**Drosophila melanogaster RpL5 (Large ribosomal subunit protein uL18)**

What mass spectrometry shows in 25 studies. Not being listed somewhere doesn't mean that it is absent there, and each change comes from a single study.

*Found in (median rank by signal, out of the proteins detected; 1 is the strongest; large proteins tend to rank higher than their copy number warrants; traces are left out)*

* prepupa — no. 47 of 6900 (1 study)
* S2 cells — no. 46 of 1400 (1 study)
* S2R+ cells — no. 94 of 4200 (1 study)
* larva — no. 120 of 5100 (2 studies, 21 to 220)
* S2 cells (Drosophila melanogaster with Cricket paralysis virus) — no. 60 of 750 (2 studies, 60 to 61)
* male accessory gland — no. 85 of 1500 (1 study)
* testis — no. 180 of 5700 (1 study)
* embryo — no. 140 of 1600 (1 study)
* flight muscle — no. 230 of 2200 (1 study)
* head — no. 420 of 4600 (4 studies, 130 to 580)
* midgut — no. 240 of 1400 (3 studies, 210 to 260)
* female reproductive tract — no. 290 of 1700 (1 study)
* whole body — no. 420 of 3100 (3 studies, 160 to 440)
* trachea — no. 200 of 700 (1 study)
* preblastoderm embryo extract — no. 840 of 2500 (1 study)

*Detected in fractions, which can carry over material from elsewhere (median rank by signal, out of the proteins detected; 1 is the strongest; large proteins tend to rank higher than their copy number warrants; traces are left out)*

* embryo, nucleus — no. 44 of 3600 (1 study)
* S2 cells, lipid droplets — no. 63 of 4100 (1 study)
* L2-4 cells, cytoplasm — no. 63 of 3300 (1 study)
* L2-4 cells, membranes — no. 74 of 3900 (1 study)
* Kc167 cells, nucleus — no. 77 of 3600 (1 study)
* L2-4 cells, final pellet — no. 86 of 3300 (1 study)
* L2-4 cells, soluble nuclear extract — no. 100 of 3800 (1 study)
* L2-4 cells, chromatin — no. 100 of 3400 (1 study)
* embryo, nuclear matrix — no. 94 of 1300 (1 study)
* brain, mitochondria — no. 280 of 2000 (1 study)